# Oryza sativa Os04g0674400 (Anamorsin homolog 1)

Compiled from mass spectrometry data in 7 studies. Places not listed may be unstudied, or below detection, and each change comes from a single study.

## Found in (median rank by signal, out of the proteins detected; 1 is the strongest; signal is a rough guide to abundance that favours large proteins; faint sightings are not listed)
* cultured cells [no. 190 of 1900 (1 study)]
* leaf (Oryza sativa with Magnaporthe oryzae) [no. 490 of 2300 (1 study)]
* leaf [no. 1200 of 5200 (4 studies, 830 to 3700)]
* seed [no. 1400 of 6000 (1 study)]
* seedling [no. 1500 of 4200 (1 study)]
* anther [no. 980 of 1600 (1 study)]